## Proteome of wild-type Mycolicibacterium smegmatis cells grown to mid-log phase (rows 1–223 of 3571)

Wild-type Mycolicibacterium smegmatis, a fast-growing, non-pathogenic relative of the tuberculosis bacillus, was grown in 7H9 broth with OADC supplement to mid-log phase without added riboflavin. Cells were broken by bead beating in an organic solvent mixture that extracts small metabolites, and the protein pellet left behind was digested and analysed by label-free data-independent acquisition.

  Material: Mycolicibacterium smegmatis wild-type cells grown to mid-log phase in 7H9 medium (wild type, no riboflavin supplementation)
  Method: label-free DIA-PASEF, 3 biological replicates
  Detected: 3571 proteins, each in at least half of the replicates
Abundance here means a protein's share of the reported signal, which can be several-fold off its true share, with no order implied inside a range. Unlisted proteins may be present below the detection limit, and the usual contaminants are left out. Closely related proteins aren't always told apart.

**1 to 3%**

| gene | protein id | protein name |
| --- | --- | --- |
| glnA | A0R079 | Glutamine synthetase |
| groEL2 | A0QQU5 | Chaperonin GroEL 2 |

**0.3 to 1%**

| gene | protein id | protein name |
| --- | --- | --- |
| aceE | A0R0B0 | Pyruvate dehydrogenase E1 component |
| acnA | A0QX20 | Aconitate hydratase A |
| acpM | A0R0B3 | Meromycolate extension acyl carrier protein |
| ald | A0QVQ8 | Alanine dehydrogenase |
| atpA | A0R202 | ATP synthase subunit alpha |
| bfr | MSMEG_3564 | bacterioferritin |
| dnaK | A0QQC8 | Chaperone protein DnaK |
| gapA | A0QWW2 | Glyceraldehyde-3-phosphate dehydrogenase |
| gcvP | MSMEG_3642 | glycine dehydrogenase |
| glpK | MSMEG_6759 | glycerol kinase |
| hup | Q9ZHC5 | DNA-binding protein HupB |
| mmsA | MSMEG_2449 | methylmalonate-semialdehyde dehydrogenase |
| MSMEG_0211 | MSMEG_0211 | ABC transporter, ATP-binding protein |
| MSMEG_0643 | MSMEG_0643 | extracellular solute-binding protein, family protein 5, putative |
| MSMEG_0919 | MSMEG_0919 | heparin-binding hemagglutinin |
| MSMEG_1654 | MSMEG_1654 | isocitrate dehydrogenase, NADP-dependent |
| MSMEG_1807 | MSMEG_1807 | acetyl-/propionyl-coenzyme A carboxylase alpha chain |
| MSMEG_2079 | MSMEG_2079 | alcohol dehydrogenase |
| MSMEG_2104 | MSMEG_2104 | GntR-family protein transcriptional regulator |
| MSMEG_2426 | MSMEG_2426 | nitrogen regulatory protein P-II |
| MSMEG_3247 | MSMEG_3247 | branched-chain amino acid ABC transporter substrate-binding protein |
| MSMEG_3932 | MSMEG_3932 | 14 kDa antigen |
| MSMEG_3945 | MSMEG_3945 | universal stress protein family protein |
| MSMEG_4281 | MSMEG_4281 | cytosol aminopeptidase |
| MSMEG_5246 | MSMEG_5246 | NAD(P)H nitroreductase acg |
| MSMEG_6049 | MSMEG_6049 | secreted protein |
| MSMEG_6242 | MSMEG_6242 | alcohol dehydrogenase, iron-containing |
| rpoB | P60281 | DNA-directed RNA polymerase subunit beta |
| rpsA | A0QYY6 | Small ribosomal subunit protein bS1 |
| rpsD | A0QSL7 | Small ribosomal subunit protein uS4 |
| rpsI | A0QSP9 | Small ribosomal subunit protein uS9 |
| rpsM | A0QSL5 | Small ribosomal subunit protein uS13 |
| rpsR2 | A0R7F7 | Small ribosomal subunit protein bS18B |
| sucB | MSMEG_4283 | 2-oxoglutarate dehydrogenase, E2 component, dihydrolipoamide succinyltransferase |
| tkt | MSMEG_3103 | transketolase |
| tuf | A0QS98 | Elongation factor Tu |

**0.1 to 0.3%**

| gene name | accession | protein |
| --- | --- | --- |
| argG | A0QYS6 | Argininosuccinate synthase |
| atpD | A0R200 | ATP synthase subunit beta |
| clpC1 | A0R574 | ATP-dependent Clp protease ATP-binding subunit ClpC1 |
| clpP | MSMEG_4672 | Clp protease |
| cwsA | A0QNF5 | Cell wall synthesis protein CwsA |
| eno | A0R3B8 | Enolase |
| etfA | MSMEG_2352 | electron transfer flavoprotein, alpha subunit |
| etfB | MSMEG_2351 | electron transfer flavoprotein, beta subunit |
| fabD | A0R0B2 | Malonyl CoA-acyl carrier protein transacylase |
| fadD32 | A0R618 | Long-chain-fatty-acid--AMP ligase FadD32 |
| ffh | MSMEG_2430 | signal recognition particle protein |
| fgd | A0QQJ4 | F420-dependent glucose-6-phosphate dehydrogenase |
| gatB | A0QUX1 | Aspartyl/glutamyl-tRNA(Asn/Gln) amidotransferase subunit B |
| glcB | MSMEG_3640 | malate synthase G |
| gltA | MSMEG_5672 | citrate synthase I |
| glyA | A0R2V7 | Serine hydroxymethyltransferase |
| gnd | MSMEG_3632 | 6-phosphogluconate dehydrogenase, decarboxylating |
| groEL1 | A0QSS4 | Chaperonin GroEL 1 |
| guaB | MSMEG_1602 | inosine-5'-monophosphate dehydrogenase |
| gyrB | A0QNE0 | DNA gyrase subunit B |
| hybC | MSMEG_2263 | hydrogenase-2, large subunit |
| ilvC | A0QUX8 | Ketol-acid reductoisomerase (NADP(+)) |
| infB | MSMEG_2628 | translation initiation factor IF-2 |
| infC | MSMEG_3793 | translation initiation factor IF-3 |
| inhA | P42829 | Enoyl-[acyl-carrier-protein] reductase [NADH] |
| katG2 | A0QXX7 | Catalase-peroxidase 2 |
| kgd | A0R2B1 | Multifunctional 2-oxoglutarate metabolism enzyme |
| leuB | MSMEG_2379 | 3-isopropylmalate dehydrogenase |
| lpdA | MSMEG_0903 | dihydrolipoamide dehydrogenase |
| lprG | A0QWU8 | Lipoarabinomannan carrier protein LprG |
| mabA | P71534 | 3-oxoacyl-[acyl-carrier-protein] reductase MabA |
| metK | A0QWT3 | S-adenosylmethionine synthase |
| mIHF | A0QWS8 | Integration host factor |
| moxR | MSMEG_3147 | ATPase, MoxR family protein |
| mqo | A0QVL2 | Probable malate:quinone oxidoreductase |
| MSMEG_0024 | MSMEG_0024 | peptidyl-prolyl cis-trans isomerase B |
| MSMEG_0317 | MSMEG_0317 | conserved hypothetical protein |
| MSMEG_0371 | MSMEG_0371 | MaoC like domain protein |
| MSMEG_0372 | MSMEG_0372 | oxidoreductase, short chain dehydrogenase/reductase family protein |
| MSMEG_0373 | MSMEG_0373 | 3-ketoacyl-CoA thiolase |
| MSMEG_0391 | MSMEG_0391 | Rmt3 protein |
| MSMEG_0572 | MSMEG_0572 | Sulfur reduction protein DsrE |
| MSMEG_0639 | MSMEG_0639 | oligopeptide transport ATP-binding protein AppF |
| MSMEG_0690 | MSMEG_0690 | iron-sulfur cluster-binding protein |
| MSMEG_0702 | MSMEG_0702 | monooxygenase |
| MSMEG_0732 | MSMEG_0732 | chaperone ClpB |
| MSMEG_0935 | MSMEG_0935 | 2,3-bisphosphoglycerate-dependent phosphoglycerate mutase |
| MSMEG_0987 | MSMEG_0987 | Transmembrane protein |
| MSMEG_1028 | MSMEG_1028 | geranylgeranyl reductase |
| MSMEG_1052 | MSMEG_1052 | amino acid carrier protein |
| MSMEG_1060 | MSMEG_1060 | putative Lsr2 protein |
| MSMEG_1165 | A0QRM0 | Nucleotide-binding protein MSMEG_1165 |
| MSMEG_1216 | MSMEG_1216 | ABC-type transport system periplasmic substrate-binding protein |
| MSMEG_1341 | MSMEG_1341 | MaoC family protein |
| MSMEG_1392 | MSMEG_1392 | alcohol dehydrogenase, class IV |
| MSMEG_1517 | MSMEG_1517 | spfh domain/band 7 family protein, putative |
| MSMEG_1610 | MSMEG_1610 | glutamine-hydrolyzing GMP synthase |
| MSMEG_1680 | MSMEG_1680 | Fimbrial assembly protein FimA |
| MSMEG_1681 | MSMEG_1681 | endoribonuclease L-PSP superfamily protein |
| MSMEG_1704 | MSMEG_1704 | ABC transporter |
| MSMEG_1762 | MSMEG_1762 | piperideine-6-carboxylic acid dehydrogenase |
| MSMEG_1821 | MSMEG_1821 | acyl-CoA dehydrogenase |
| MSMEG_1878 | MSMEG_1878 | S30AE family protein |
| MSMEG_1959 | A0QTT7 | UPF0182 protein MSMEG_1959/MSMEI_1915 |
| MSMEG_2080 | MSMEG_2080 | putative acyl-CoA dehydrogenase |
| MSMEG_2081 | MSMEG_2081 | putative acyl-CoA dehydrogenase |
| MSMEG_2450 | MSMEG_2450 | adenosylmethionine--8-amino-7-oxononanoate transaminase |
| MSMEG_2526 | MSMEG_2526 | copper methylamine oxidase |
| MSMEG_2727 | MSMEG_2727 | glutamate binding protein |
| MSMEG_2758 | MSMEG_2758 | sigma factor MysA |
| MSMEG_2982 | MSMEG_2982 | putative periplasmic binding protein |
| MSMEG_3155 | MSMEG_3155 | band 7 protein |
| MSMEG_3235 | MSMEG_3235 | ABC-type amino acid transport system, secreted component |
| MSMEG_3559 | MSMEG_3559 | short chain dehydrogenase |
| MSMEG_3570 | MSMEG_3570 | Integral membrane bound transporter domain-containing protein |
| MSMEG_3620 | MSMEG_3620 | Luciferase-like domain-containing protein |
| MSMEG_3811 | MSMEG_3811 | universal stress protein family protein, putative |
| MSMEG_3950 | A0QZA1 | Universal stress protein MSMEG_3950/MSMEI_3859 |
| MSMEG_3952 | MSMEG_3952 | Uncharacterized protein |
| MSMEG_4262 | MSMEG_4262 | ubiquinol-cytochrome c reductase iron-sulfur subunit |
| MSMEG_4263 | MSMEG_4263 | ubiquinol-cytochrome c reductase cytochrome b subunit |
| MSMEG_4268 | MSMEG_4268 | cytochrome c oxidase subunit 2 |
| MSMEG_4303 | MSMEG_4303 | methyltransferase |
| MSMEG_4327 | MSMEG_4327 | 3-oxoacyl-[acyl-carrier-protein] synthase 1 |
| MSMEG_4328 | MSMEG_4328 | 3-oxoacyl-[acyl-carrier-protein] synthase 2 |
| MSMEG_4329 | MSMEG_4329 | propionyl-CoA carboxylase beta chain |
| MSMEG_4533 | MSMEG_4533 | sulfate-binding protein |
| MSMEG_4646 | MSMEG_4646 | pyruvate synthase |
| MSMEG_4700 | MSMEG_4700 | ABC-transporter protein, ATP binding component |
| MSMEG_4757 | MSMEG_4757 | fatty acid synthase |
| MSMEG_4915 | MSMEG_4915 | alpha-glucan phosphorylase family protein |
| MSMEG_4920 | A0R1Y7 | Probable acetyl-CoA acetyltransferase |
| MSMEG_5042 | MSMEG_5042 | ATP-dependent rna helicase, dead/deah box family protein |
| MSMEG_5058 | MSMEG_5058 | ABC transporter, ATP-binding protein SugC |
| MSMEG_5126 | MSMEG_5126 | FO synthase |
| MSMEG_5136 | MSMEG_5136 | helix-turn-helix motif |
| MSMEG_5240 | MSMEG_5240 | fumarate hydratase class II |
| MSMEG_5245 | MSMEG_5245 | universal stress protein family protein |
| MSMEG_5248 | MSMEG_5248 | acyl-[ACP] desaturase |
| MSMEG_5273 | MSMEG_5273 | beta-ketoadipyl CoA thiolase |
| MSMEG_5373 | MSMEG_5373 | nitrilase 2 |
| MSMEG_5431 | MSMEG_5431 | ribosomal protein L25, Ctc-form |
| MSMEG_5611 | MSMEG_5611 | spore protein |
| MSMEG_6047 | MSMEG_6047 | cation ABC transporter, periplasmic cation-binding protein, putative |
| MSMEG_6059 | MSMEG_6059 | IrpA |
| MSMEG_6189 | MSMEG_6189 | transcriptional regulator, Crp/Fnr family protein |
| MSMEG_6282 | MSMEG_6282 | KanY protein |
| MSMEG_6291 | MSMEG_6291 | D-amino-acid dehydrogenase |
| MSMEG_6391 | MSMEG_6391 | propionyl-CoA carboxylase beta chain |
| MSMEG_6434 | MSMEG_6434 | Uncharacterized protein |
| MSMEG_6458 | MSMEG_6458 | glutamate synthase, small subunit |
| MSMEG_6502 | MSMEG_6502 | EfeO-type cupredoxin-like domain-containing protein |
| MSMEG_6761 | MSMEG_6761 | glycerol-3-phosphate dehydrogenase 2 |
| ndh | MSMEG_3621 | NADH dehydrogenase |
| pepN | MSMEG_4690 | aminopeptidase N |
| pgi | A0R3N9 | Glucose-6-phosphate isomerase |
| pgk | A0QWW3 | Phosphoglycerate kinase |
| pnp | A0QVQ5 | Polyribonucleotide nucleotidyltransferase |
| prcA | A0QZ46 | Proteasome subunit alpha |
| pruA | MSMEG_5119 | 1-pyrroline-5-carboxylate dehydrogenase |
| pyk | MSMEG_3227 | pyruvate kinase |
| rho | MSMEG_4954 | transcription termination factor Rho |
| rplA | A0QS46 | Large ribosomal subunit protein uL1 |
| rplB | A0QSD4 | Large ribosomal subunit protein uL2 |
| rplC | A0QSD1 | Large ribosomal subunit protein uL3 |
| rplE | A0QSG1 | Large ribosomal subunit protein uL5 |
| rplF | A0QSG4 | Large ribosomal subunit protein uL6 |
| rplJ | A0QS62 | Large ribosomal subunit protein uL10 |
| rplK | A0QS45 | Large ribosomal subunit protein uL11 |
| rplM | A0QSP8 | Large ribosomal subunit protein uL13 |
| rplN | A0QSF9 | Large ribosomal subunit protein uL14 |
| rplO | MSMEG_1474 | ribosomal protein L15 |
| rplP | A0QSD8 | Large ribosomal subunit protein uL16 |
| rplR | MSMEG_1471 | ribosomal protein L18 |
| rplT | A0QYU6 | Large ribosomal subunit protein bL20 |
| rplV | A0QSD6 | Large ribosomal subunit protein uL22 |
| rplW | A0QSD3 | Large ribosomal subunit protein uL23 |
| rplX | A0QSG0 | Large ribosomal subunit protein uL24 |
| rpmA | A0R150 | Large ribosomal subunit protein bL27 |
| rpmB | MSMEG_6068 | ribosomal protein L28 |
| rpmF | A0R3I9 | Large ribosomal subunit protein bL32 |
| rpoA | A0QSL8 | DNA-directed RNA polymerase subunit alpha |
| rpoC | A0QS66 | DNA-directed RNA polymerase subunit beta' |
| rpsB | A0QVB8 | Small ribosomal subunit protein uS2 |
| rpsC | A0QSD7 | Small ribosomal subunit protein uS3 |
| rpsE | A0QSG6 | Small ribosomal subunit protein uS5 |
| rpsG | A0QS97 | Small ribosomal subunit protein uS7 |
| rpsH | A0QSG3 | Small ribosomal subunit protein uS8 |
| rpsJ | A0QSD0 | Small ribosomal subunit protein uS10 |
| rpsL | A0QS96 | Small ribosomal subunit protein uS12 |
| rpsN | A0R550 | Small ribosomal subunit protein uS14A |
| rpsO | A0QVQ3 | Small ribosomal subunit protein uS15 |
| rpsP | A0QV37 | Small ribosomal subunit protein bS16 |
| rpsQ | A0QSE0 | Small ribosomal subunit protein uS17 |
| rpsS | A0QSD5 | Small ribosomal subunit protein uS19 |
| sdhA | MSMEG_1670 | succinate dehydrogenase, flavoprotein subunit |
| secA1 | P71533 | Protein translocase subunit SecA 1 |
| serA | MSMEG_2378 | D-3-phosphoglycerate dehydrogenase |
| sodA | A0R652 | Superoxide dismutase [Mn] |
| sodC | MSMEG_0835 | copper/zinc superoxide dismutase |
| ssb | Q9AFI5 | Single-stranded DNA-binding protein |
| sucC | A0R3M4 | Succinate--CoA ligase [ADP-forming] subunit beta |
| sucD | MSMEG_5524 | succinyl-CoA synthetase, alpha subunit |
| tal | A0QWX9 | Transaldolase |
| tatA | A0QZ40 | Sec-independent protein translocase protein TatA |
| tig | A0R199 | Trigger factor |
| tsf | A0QVB9 | Elongation factor Ts |
| typA | MSMEG_5132 | GTP-binding protein TypA/BipA |
| ureC | A0QYE0 | Urease subunit alpha |
| wag31 | A0R006 | Cell wall synthesis protein Wag31 |
| xypA | A0QYB3 | Xylitol-binding protein |

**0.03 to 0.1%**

| gene | accession | protein name |
| --- | --- | --- |
| ftsY | MSMEG_2424 | signal recognition particle-docking protein FtsY |
| gyrA | P48354 | DNA gyrase subunit A |
| MSMEG_1030 | MSMEG_1030 | monooxygenase |
| MSMEG_4261 | MSMEG_4261 | ubiquinol-cytochrome c reductase cytochrome c subunit |
| MSMEG_5117 | MSMEG_5117 | proline dehydrogenase |
| MSMEG_5358 | MSMEG_5358 | acetamidase/Formamidase family protein |
| MSMEG_6284 | MSMEG_6284 | cyclopropane-fatty-acyl-phospholipid synthase |
| nrdE1 | P0CG99 | Ribonucleoside-diphosphate reductase subunit alpha 1 |
| orB | MSMEG_4645 | alpha oxoglutarate ferredoxin oxidoreductase, beta subunit |
| pyrG | A0QYQ7 | CTP synthase |
| rplI | A0R7F6 | Large ribosomal subunit protein bL9 |
| rpsK | A0QSL6 | Small ribosomal subunit protein uS11 |
| thpA | A0QYB5 | D-threitol-binding protein |
| topA | A0R5D9 | DNA topoisomerase 1 |

Glutamine synthetase, the chaperones GroEL2 and DnaK, the nucleoid protein HupB, elongation factor Tu and many ribosomal proteins rank near the top, as expected for an actively growing bacterium. Central carbon enzymes such as aconitase, pyruvate dehydrogenase, glyceraldehyde-3-phosphate dehydrogenase and glycerol kinase are also highly ranked, which fits growth on glycerol-containing 7H9 medium.